## Protein content of human NTERA-2 (NT2) embryonal carcinoma cells (rows 1–475 of 9993)

NTERA-2 (NT2) is a human embryonal carcinoma line with pluripotent features, often used as a model of neuronal precursors. These cells were grown in DMEM with fetal bovine serum and serum-starved for 4 hours before lysis. They served as unstimulated controls in an atlas that profiled the proteomes and phosphoproteomes of 33 human cell lines.

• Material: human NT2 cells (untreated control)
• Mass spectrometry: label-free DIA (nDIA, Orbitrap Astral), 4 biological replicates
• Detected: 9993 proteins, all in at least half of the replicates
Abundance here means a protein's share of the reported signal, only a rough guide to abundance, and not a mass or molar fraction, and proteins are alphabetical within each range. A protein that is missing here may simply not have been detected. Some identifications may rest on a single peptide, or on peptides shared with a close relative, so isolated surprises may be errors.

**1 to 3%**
gene_name	name
EEF1A1	Elongation factor 1-alpha 1
H1-3	Histone H1.3
H4C1	Histone H4

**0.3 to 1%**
gene	protein_name
ACTB	Actin, cytoplasmic 1
CFL1	Cofilin-1
ENO1	Alpha-enolase
GAPDH	Glyceraldehyde-3-phosphate dehydrogenase
H1-4	Histone H1.4
H1-5	Histone H1.5
H2AC4/H2AC25	Histone H2A type 1-B/E
H2BC21	Histone H2B type 2-E
H3C1	Histone H3.1
HSP90AB1	Heat shock protein HSP 90-beta
HSPA8	Heat shock cognate 71 kDa protein
LDHB	L-lactate dehydrogenase B chain
PKM	Pyruvate kinase PKM
PPIA	Peptidyl-prolyl cis-trans isomerase A
PRDX1	Peroxiredoxin-1
RPS16	Small ribosomal subunit protein uS9
RPS27A	Ubiquitin-ribosomal protein eS31 fusion protein
TAF15	TATA-binding protein-associated factor 2N
TUBA1B	Tubulin alpha-1B chain
TUBB4B	Tubulin beta-4B chain

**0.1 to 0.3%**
symbol	protein
AHCY	Adenosylhomocysteinase
ALDOA	Fructose-bisphosphate aldolase A
ALYREF	THO complex subunit 4
ANXA2	Annexin A2
ANXA2P2	Putative annexin A2-like protein
ANXA5	Annexin A5
ATP5F1A	ATP synthase F(1) complex subunit alpha, mitochondrial
ATP5F1B	ATP synthase F(1) complex subunit beta, mitochondrial
BSG	Basigin
CCT2	T-complex protein 1 subunit beta
CCT6A	T-complex protein 1 subunit zeta
CCT8	T-complex protein 1 subunit theta
CLTC	Clathrin heavy chain 1
DDX39A	ATP-dependent RNA helicase DDX39A
DDX5	Probable ATP-dependent RNA helicase DDX5
EEF1D	Elongation factor 1-delta
EEF1G	Elongation factor 1-gamma
EEF2	Elongation factor 2
EIF4A1	Eukaryotic initiation factor 4A-I
EIF4A2	Eukaryotic initiation factor 4A-II
EIF5A	Eukaryotic translation initiation factor 5A-1
ENO3	Beta-enolase
FKBP4	Peptidyl-prolyl cis-trans isomerase FKBP4
GSTP1	Glutathione S-transferase P
H1-2	Histone H1.2
H2AC21	Histone H2A type 2-B
H2AZ1/H2AZ2	Histone H2A.Z
HMGA1	High mobility group protein HMG-I/HMG-Y
HNRNPA1	Heterogeneous nuclear ribonucleoprotein A1
HNRNPA2B1	Heterogeneous nuclear ribonucleoproteins A2/B1
HNRNPC	Heterogeneous nuclear ribonucleoproteins C1/C2
HNRNPD	Heterogeneous nuclear ribonucleoprotein D0
HNRNPDL	Heterogeneous nuclear ribonucleoprotein D-like
HNRNPH1	Heterogeneous nuclear ribonucleoprotein H
HNRNPK	Heterogeneous nuclear ribonucleoprotein K
HNRNPM	Heterogeneous nuclear ribonucleoprotein M
HNRNPU	Heterogeneous nuclear ribonucleoprotein U
HSP90AA1	Heat shock protein HSP 90-alpha
HSP90B1	Endoplasmin
HSPA1A/HSPA1B	Heat shock 70 kDa protein 1A
HSPA5	Endoplasmic reticulum chaperone BiP
HSPA9	Stress-70 protein, mitochondrial
HSPD1	60 kDa heat shock protein, mitochondrial
HSPE1	10 kDa heat shock protein, mitochondrial
ILF2	Interleukin enhancer-binding factor 2
KRT18	Keratin, type I cytoskeletal 18
KRT8	Keratin, type II cytoskeletal 8
LDHA	L-lactate dehydrogenase A chain
LIN28A	Protein lin-28 homolog A
MDH1	Malate dehydrogenase, cytoplasmic
MDH2	Malate dehydrogenase, mitochondrial
NACA	Nascent polypeptide-associated complex subunit alpha, muscle-specific form
NAP1L1	Nucleosome assembly protein 1-like 1
NASP	Nuclear autoantigenic sperm protein
NCL	Nucleolin
NME1	Nucleoside diphosphate kinase A
NME2	Nucleoside diphosphate kinase B
NPM1	Nucleophosmin
PABPC1	Polyadenylate-binding protein 1
PCBP1	Poly(rC)-binding protein 1
PDIA3	Protein disulfide-isomerase A3
PFN1	Profilin-1
PGAM1	Phosphoglycerate mutase 1
PGK1	Phosphoglycerate kinase 1
PHGDH	D-3-phosphoglycerate dehydrogenase
PPIB	Peptidyl-prolyl cis-trans isomerase B
PRDX6	Peroxiredoxin-6
PSAT1	Phosphoserine aminotransferase
PTMA	Prothymosin alpha
RAN	GTP-binding nuclear protein Ran
RDX	Radixin
RPL11	Large ribosomal subunit protein uL5
RPL12	Large ribosomal subunit protein uL11
RPL13	Large ribosomal subunit protein eL13
RPL13A	Large ribosomal subunit protein uL13
RPL14	Large ribosomal subunit protein eL14
RPL15	Large ribosomal subunit protein eL15
RPL18	Large ribosomal subunit protein eL18
RPL23A	Large ribosomal subunit protein uL23
RPL26	Large ribosomal subunit protein uL24
RPL27	Large ribosomal subunit protein eL27
RPL27A	Large ribosomal subunit protein uL15
RPL31	Large ribosomal subunit protein eL31
RPL35A	Large ribosomal subunit protein eL33
RPL39/RPL39P5	Large ribosomal subunit protein eL39
RPL4	Large ribosomal subunit protein uL4
RPL6	Large ribosomal subunit protein eL6
RPL7	Large ribosomal subunit protein uL30
RPL7A	Large ribosomal subunit protein eL8
RPLP0	Large ribosomal subunit protein uL10
RPLP2	Large ribosomal subunit protein P2
RPS10	Small ribosomal subunit protein eS10
RPS11	Small ribosomal subunit protein uS17
RPS14	Small ribosomal subunit protein uS11
RPS18	Small ribosomal subunit protein uS13
RPS19	Small ribosomal subunit protein eS19
RPS2	Small ribosomal subunit protein uS5
RPS20	Small ribosomal subunit protein uS10
RPS21	Small ribosomal subunit protein eS21
RPS25	Small ribosomal subunit protein eS25
RPS3	Small ribosomal subunit protein uS3
RPS4X	Small ribosomal subunit protein eS4, X isoform
RPS8	Small ribosomal subunit protein eS8
RPS9	Small ribosomal subunit protein uS4
RPSA	Small ribosomal subunit protein uS2
SET	Protein SET
SETSIP	Protein SETSIP
SLC25A5	ADP/ATP translocase 2
SOD1	Superoxide dismutase [Cu-Zn]
SRSF3	Serine/arginine-rich splicing factor 3
STMN1	Stathmin
SUMO2	Small ubiquitin-related modifier 2
TAGLN2	Transgelin-2
TKT	Transketolase
TPI1	Triosephosphate isomerase
TPM3	Tropomyosin alpha-3 chain
TPM4	Tropomyosin alpha-4 chain
TRAP1	Heat shock protein 75 kDa, mitochondrial
TUBB	Tubulin beta chain
TUBB2A	Tubulin beta-2A chain
TXN	Thioredoxin
UBE2NL	Putative ubiquitin-conjugating enzyme E2 N-like
UBE2V1	Ubiquitin-conjugating enzyme E2 variant 1
UCHL1	Ubiquitin carboxyl-terminal hydrolase isozyme L1
VCP	Transitional endoplasmic reticulum ATPase
VIM	Vimentin
YWHAB	14-3-3 protein beta/alpha
YWHAE	14-3-3 protein epsilon
YWHAZ	14-3-3 protein zeta/delta

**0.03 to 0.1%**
gene	description
ACAT2	Acetyl-CoA acetyltransferase, cytosolic
ACLY	ATP-citrate synthase
ACTG1	Actin, cytoplasmic 2
ACTN1	Alpha-actinin-1
ADH5	Alcohol dehydrogenase class-3
ALDOC	Fructose-bisphosphate aldolase C
ANP32A	Acidic leucine-rich nuclear phosphoprotein 32 family member A
ANP32B	Acidic leucine-rich nuclear phosphoprotein 32 family member B
ANP32E	Acidic leucine-rich nuclear phosphoprotein 32 family member E
ANXA1	Annexin A1
ANXA6	Annexin A6
APEX1	DNA repair nuclease/redox regulator APEX1
API5	Apoptosis inhibitor 5
APRT	Adenine phosphoribosyltransferase
ARF3	ADP-ribosylation factor 3
ARF4	ADP-ribosylation factor 4
ARPC4	Actin-related protein 2/3 complex subunit 4
ATIC	Bifunctional purine biosynthesis protein ATIC
ATP1A1	Sodium/potassium-transporting ATPase subunit alpha-1
ATP1B3	Sodium/potassium-transporting ATPase subunit beta-3
ATP5PO	ATP synthase peripheral stalk subunit OSCP, mitochondrial
BANF1	Barrier-to-autointegration factor
BCAT1	Branched-chain-amino-acid aminotransferase, cytosolic
BZW1	eIF5-mimic protein 2
C1QBP	Complement component 1 Q subcomponent-binding protein, mitochondrial
CACYBP	Calcyclin-binding protein
CALM1/CALM2/CALM3	Calmodulin-1
CALML3	Calmodulin-like protein 3
CALR	Calreticulin
CAND1	Cullin-associated NEDD8-dissociated protein 1
CANX	Calnexin
CAP1	Adenylyl cyclase-associated protein 1
CAPZA1	F-actin-capping protein subunit alpha-1
CAPZB	F-actin-capping protein subunit beta
CBX3	Chromobox protein homolog 3
CCT3	T-complex protein 1 subunit gamma
CCT4	T-complex protein 1 subunit delta
CCT5	T-complex protein 1 subunit epsilon
CCT6B	T-complex protein 1 subunit zeta-2
CCT7	T-complex protein 1 subunit eta
CD9	CD9 antigen
CKB	Creatine kinase B-type
CLIC1	Chloride intracellular channel protein 1
CLIC4	Chloride intracellular channel protein 4
CLIP3	CAP-Gly domain-containing linker protein 3
CLTCL1	Clathrin heavy chain 2
CNN2	Calponin-2
COTL1	Coactosin-like protein
COX4I1	Cytochrome c oxidase subunit 4 isoform 1, mitochondrial
COX5B	Cytochrome c oxidase subunit 5B, mitochondrial
CRABP2	Cellular retinoic acid-binding protein 2
CS	Citrate synthase, mitochondrial
CSE1L	Exportin-2
CSTB	Cystatin-B
CTSD	Cathepsin D
CYB5R3	NADH-cytochrome b5 reductase 3
CYCS	Cytochrome c
DAD1	Dolichyl-diphosphooligosaccharide--protein glycosyltransferase subunit DAD1
DARS1	Aspartate--tRNA ligase, cytoplasmic
DBI	Acyl-CoA-binding protein
DBN1	Drebrin
DDOST	Dolichyl-diphosphooligosaccharide--protein glycosyltransferase 48 kDa subunit
DDX21	Nucleolar RNA helicase 2
DDX39B	Spliceosome RNA helicase DDX39B
DDX3Y	ATP-dependent RNA helicase DDX3Y
DHX9	ATP-dependent RNA helicase A
DPYSL2	Dihydropyrimidinase-related protein 2
DPYSL3	Dihydropyrimidinase-related protein 3
EEF1B2	Elongation factor 1-beta
EFTUD2	116 kDa U5 small nuclear ribonucleoprotein component
EIF3G	Eukaryotic translation initiation factor 3 subunit G
EIF4A3	Eukaryotic initiation factor 4A-III
EIF4B	Eukaryotic translation initiation factor 4B
EIF4G1	Eukaryotic translation initiation factor 4 gamma 1
EIF4H	Eukaryotic translation initiation factor 4H
EIF6	Eukaryotic translation initiation factor 6
ELAVL1	ELAV-like protein 1
ERP29	Endoplasmic reticulum resident protein 29
EWSR1	RNA-binding protein EWS
FASN	Fatty acid synthase
FAU	Ubiquitin-like FUBI-ribosomal protein eS30 fusion protein
FBL	rRNA 2'-O-methyltransferase fibrillarin
FDPS	Farnesyl pyrophosphate synthase
FEN1	Flap endonuclease 1
FER1L4	Fer-1-like protein 4
FLNA	Filamin-A
FLNB	Filamin-B
FLNC	Filamin-C
FRMD4B	FERM domain-containing protein 4B
FSCN1	Fascin
FUBP1	Far upstream element-binding protein 1
FUS	RNA-binding protein FUS
G3BP1	Ras GTPase-activating protein-binding protein 1
G3BP2	Ras GTPase-activating protein-binding protein 2
GANAB	Neutral alpha-glucosidase AB
GART	Trifunctional purine biosynthetic protein adenosine-3
GDI2	Rab GDP dissociation inhibitor beta
GLO1	Lactoylglutathione lyase
GLRX3	Glutaredoxin-3
GMPS	GMP synthase [glutamine-hydrolyzing]
GNAI1	Guanine nucleotide-binding protein G(i) subunit alpha-1
GOT2	Aspartate aminotransferase, mitochondrial
GPI	Glucose-6-phosphate isomerase
GSTO1	Glutathione S-transferase omega-1
HADHB	Trifunctional enzyme subunit beta, mitochondrial
HDAC1	Histone deacetylase 1
HDGF	Hepatoma-derived growth factor
HMGB1	High mobility group protein B1
HMGCS2	Hydroxymethylglutaryl-CoA synthase, mitochondrial
HNRNPA0	Heterogeneous nuclear ribonucleoprotein A0
HNRNPA3	Heterogeneous nuclear ribonucleoprotein A3
HNRNPAB	Heterogeneous nuclear ribonucleoprotein A/B
HNRNPH3	Heterogeneous nuclear ribonucleoprotein H3
HNRNPL	Heterogeneous nuclear ribonucleoprotein L
HNRNPR	Heterogeneous nuclear ribonucleoprotein R
HSD17B10	3-hydroxyacyl-CoA dehydrogenase type-2
HSPA4	Heat shock 70 kDa protein 4
HSPB1	Heat shock protein beta-1
IARS1	Isoleucine--tRNA ligase, cytoplasmic
IDH1	Isocitrate dehydrogenase [NADP] cytoplasmic
IGF2BP1	Insulin-like growth factor 2 mRNA-binding protein 1
ILF3	Interleukin enhancer-binding factor 3
IMPDH2	Inosine-5'-monophosphate dehydrogenase 2
IPO5	Importin-5
JPT2	Jupiter microtubule associated homolog 2
KHDRBS1	KH domain-containing, RNA-binding, signal transduction-associated protein 1
KHSRP	Far upstream element-binding protein 2
KPNA2	Importin subunit alpha-1
KPNB1	Importin subunit beta-1
KRT14	Keratin, type I cytoskeletal 14
KRT19	Keratin, type I cytoskeletal 19
KRT7	Keratin, type II cytoskeletal 7
LASP1	LIM and SH3 domain protein 1
LCP1	Plastin-2
LMNB2	Lamin-B2
LRPPRC	Leucine-rich PPR motif-containing protein, mitochondrial
LRRC59	Leucine-rich repeat-containing protein 59
MAGOHB	Protein mago nashi homolog 2
MAP4	Microtubule-associated protein 4
MARCKS	Myristoylated alanine-rich C-kinase substrate
MAT2A	S-adenosylmethionine synthase isoform type-2
MATR3	Matrin-3
MCM2	DNA replication licensing factor MCM2
MCM4	DNA replication licensing factor MCM4
MGST2	Microsomal glutathione S-transferase 2
MIF	Macrophage migration inhibitory factor
MSN	Moesin
MT-CO2	Cytochrome c oxidase subunit 2
MTHFD1	C-1-tetrahydrofolate synthase, cytoplasmic
MYH10	Myosin-10
MYL6	Myosin light polypeptide 6
MYL6B	Myosin light chain 6B
NAP1L4	Nucleosome assembly protein 1-like 4
NONO	Non-POU domain-containing octamer-binding protein
NUDC	Nuclear migration protein nudC
NUDT21	Cleavage and polyadenylation specificity factor subunit 5
NUTF2	Nuclear transport factor 2
OTUB1	Ubiquitin thioesterase OTUB1
P4HB	Protein disulfide-isomerase
PA2G4	Proliferation-associated protein 2G4
PABPC4	Polyadenylate-binding protein 4
PABPN1	Polyadenylate-binding protein 2
PAFAH1B2	Platelet-activating factor acetylhydrolase IB subunit alpha2
PAICS	Bifunctional phosphoribosylaminoimidazole carboxylase/phosphoribosylaminoimidazole succinocarboxamide synthetase
PARK7	Parkinson disease protein 7
PARP1	Poly [ADP-ribose] polymerase 1
PBDC1	Protein PBDC1
PCBP2	Poly(rC)-binding protein 2
PCNA	Proliferating cell nuclear antigen
PDIA4	Protein disulfide-isomerase A4
PDIA6	Protein disulfide-isomerase A6
PEBP1	Phosphatidylethanolamine-binding protein 1
PGD	6-phosphogluconate dehydrogenase, decarboxylating
PGRMC1	Membrane-associated progesterone receptor component 1
PHB1	Prohibitin 1
PHB2	Prohibitin-2
PPIAL4H	Peptidyl-prolyl cis-trans isomerase A-like 4H
PPP1CA	Serine/threonine-protein phosphatase PP1-alpha catalytic subunit
PPP2R1A	Serine/threonine-protein phosphatase 2A 65 kDa regulatory subunit A alpha isoform
PRDX2	Peroxiredoxin-2
PRDX3	Thioredoxin-dependent peroxide reductase, mitochondrial
PRDX4	Peroxiredoxin-4
PRDX5	Peroxiredoxin-5, mitochondrial
PRKCSH	Glucosidase 2 subunit beta
PRKDC	DNA-dependent protein kinase catalytic subunit
PRMT1	Protein arginine N-methyltransferase 1
PSMA1	Proteasome subunit alpha type-1
PSMA3	Proteasome subunit alpha type-3
PSMA4	Proteasome subunit alpha type-4
PSMA5	Proteasome subunit alpha type-5
PSMA8	Proteasome subunit alpha-type 8
PSMB1	Proteasome subunit beta type-1
PSMB2	Proteasome subunit beta type-2
PSMB5	Proteasome subunit beta type-5
PSMC1	26S proteasome regulatory subunit 4
PSMC2	26S proteasome regulatory subunit 7
PSMC3	26S proteasome regulatory subunit 6A
PSMC5	26S proteasome regulatory subunit 8
PSMD1	26S proteasome non-ATPase regulatory subunit 1
PSMD11	26S proteasome non-ATPase regulatory subunit 11
PSMD2	26S proteasome non-ATPase regulatory subunit 2
PSMD4	26S proteasome non-ATPase regulatory subunit 4
PSME3	Proteasome activator complex subunit 3
PTBP1	Polypyrimidine tract-binding protein 1
RAB11B	Ras-related protein Rab-11B
RAB1B	Ras-related protein Rab-1B
RAB5A	Ras-related protein Rab-5A
RAB7A	Ras-related protein Rab-7a
RACK1	Small ribosomal subunit protein RACK1
RAD23B	UV excision repair protein RAD23 homolog B
RALY	RNA-binding protein Raly
RBM8A	RNA-binding protein 8A
RBMX	RNA-binding motif protein, X chromosome
RHOC	Rho-related GTP-binding protein RhoC
RPL10	Large ribosomal subunit protein uL16
RPL10A	Large ribosomal subunit protein uL1
RPL17	Large ribosomal subunit protein uL22
RPL18A	Large ribosomal subunit protein eL20
RPL19	Large ribosomal subunit protein eL19
RPL21	Large ribosomal subunit protein eL21
RPL23	Large ribosomal subunit protein uL14
RPL24	Large ribosomal subunit protein eL24
RPL28	Large ribosomal subunit protein eL28
RPL29	Large ribosomal subunit protein eL29
RPL3	Large ribosomal subunit protein uL3
RPL30	Large ribosomal subunit protein eL30
RPL32	Large ribosomal subunit protein eL32
RPL34	Large ribosomal subunit protein eL34
RPL35	Large ribosomal subunit protein uL29
RPL36	Large ribosomal subunit protein eL36
RPL38	Large ribosomal subunit protein eL38
RPL5	Large ribosomal subunit protein uL18
RPL8	Large ribosomal subunit protein uL2
RPL9	Large ribosomal subunit protein uL6
RPLP1	Large ribosomal subunit protein P1
RPN1	Dolichyl-diphosphooligosaccharide--protein glycosyltransferase subunit 1
RPN2	Dolichyl-diphosphooligosaccharide--protein glycosyltransferase subunit 2
RPS10P5	Putative ribosomal protein eS10-like
RPS12	Small ribosomal subunit protein eS12
RPS13	Small ribosomal subunit protein uS15
RPS15	Small ribosomal subunit protein uS19
RPS15A	Small ribosomal subunit protein uS8
RPS17	Small ribosomal subunit protein eS17
RPS23	Small ribosomal subunit protein uS12
RPS24	Small ribosomal subunit protein eS24
RPS27	Small ribosomal subunit protein eS27
RPS28	Small ribosomal subunit protein eS28
RPS3A	Small ribosomal subunit protein eS1
RPS5	Small ribosomal subunit protein uS7
RPS7	Small ribosomal subunit protein eS7
RSL1D1	Ribosomal L1 domain-containing protein 1
RTN4	Reticulon-4
RUVBL1	RuvB-like 1
S100A10	Protein S100-A10
S100A11	Protein S100-A11
S100A13	Protein S100-A13
SARNP	SAP domain-containing ribonucleoprotein
SCEL	Sciellin
SEC61G	Protein transport protein Sec61 subunit gamma
SEPTIN11	Septin-11
SEPTIN2	Septin-2
SEPTIN9	Septin-9
SERBP1	SERPINE1 mRNA-binding protein 1
SERPINH1	Serpin H1
SF3B2	Splicing factor 3B subunit 2
SF3B3	Splicing factor 3B subunit 3
SFPQ	Splicing factor, proline- and glutamine-rich
SH3BGRL3	SH3 domain-binding glutamic acid-rich-like protein 3
SHMT2	Serine hydroxymethyltransferase, mitochondrial
SLC25A3	Solute carrier family 25 member 3
SLC25A6	ADP/ATP translocase 3
SNRPA1	U2 small nuclear ribonucleoprotein A'
SNRPD1	Small nuclear ribonucleoprotein Sm D1
SNRPD2	Small nuclear ribonucleoprotein Sm D2
SNRPD3	Small nuclear ribonucleoprotein Sm D3
SPCS1	Signal peptidase complex subunit 1
SRI	Sorcin
SRSF1	Serine/arginine-rich splicing factor 1
SRSF2	Serine/arginine-rich splicing factor 2
SRSF4	Serine/arginine-rich splicing factor 4
SRSF7	Serine/arginine-rich splicing factor 7
SRSF9	Serine/arginine-rich splicing factor 9
SSB	Lupus La protein
SSBP1	Single-stranded DNA-binding protein, mitochondrial
SSRP1	FACT complex subunit SSRP1
ST13	Hsc70-interacting protein
STIP1	Stress-induced-phosphoprotein 1
STRAP	Serine-threonine kinase receptor-associated protein
SUB1	Activated RNA polymerase II transcriptional coactivator p15
SYNCRIP	Heterogeneous nuclear ribonucleoprotein Q
TALDO1	Transaldolase
TBCA	Tubulin-specific chaperone A
TCP1	T-complex protein 1 subunit alpha
TFRC	Transferrin receptor protein 1
THY1	Thy-1 membrane glycoprotein
TMPO	Lamina-associated polypeptide 2, isoform alpha
TMSB4X	Thymosin beta-4
TMX1	Thioredoxin-related transmembrane protein 1
TOP1MT	DNA topoisomerase I, mitochondrial
TPD52L2	Tumor protein D54
TPM1	Tropomyosin alpha-1 chain
TRIM28	Transcription intermediary factor 1-beta
TUBB4A	Tubulin beta-4A chain
TUBB6	Tubulin beta-6 chain
TUFM	Elongation factor Tu, mitochondrial
TXNDC5	Thioredoxin domain-containing protein 5
U2AF2	Splicing factor U2AF 65 kDa subunit
UBA1	Ubiquitin-like modifier-activating enzyme 1
UBE2D2	Ubiquitin-conjugating enzyme E2 D2
UBE2I	SUMO-conjugating enzyme UBC9
UBE2L3	Ubiquitin-conjugating enzyme E2 L3
UGP2	UTP--glucose-1-phosphate uridylyltransferase
USP5	Ubiquitin carboxyl-terminal hydrolase 5
VCL	Vinculin
VDAC1	Non-selective voltage-gated ion channel VDAC1
VDAC2	Non-selective voltage-gated ion channel VDAC2
VDAC3	Non-selective voltage-gated ion channel VDAC3
WDR1	WD repeat-containing protein 1
XRCC5	X-ray repair cross-complementing protein 5
XRCC6	X-ray repair cross-complementing protein 6
YBX1	Y-box-binding protein 1
YWHAG	14-3-3 protein gamma
YWHAQ	14-3-3 protein theta

Core histones, translation elongation factors, chaperones of the HSP90 and HSP70 families and glycolytic enzymes such as GAPDH, ENO1 and PKM make up most of the top of the list, as expected for a fast-dividing cell line. The RNA-binding protein TAF15 ranks high, alongside hnRNPs and nucleolin. The intermediate filaments KRT8 and vimentin are both detected near the top.